# Burkholderia cenocepacia Sigma-54 interacting response regulator protein (BCAL1011) [B4EA42]

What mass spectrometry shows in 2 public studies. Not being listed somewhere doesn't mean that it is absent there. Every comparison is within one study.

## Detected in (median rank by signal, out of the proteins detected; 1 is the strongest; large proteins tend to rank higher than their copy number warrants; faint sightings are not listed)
* cultured cells [#1100 of 2200 (2 studies, 960 to 1200)]

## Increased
* Burkholderia cenocepacia K56-2 whole cells grown in LB; OGC deletion vs wild type: 1.8× (n=5)
* Burkholderia cenocepacia K56-2 whole cells grown in LB; pglL and OGC double deletion vs wild type: 1.6× (n=5)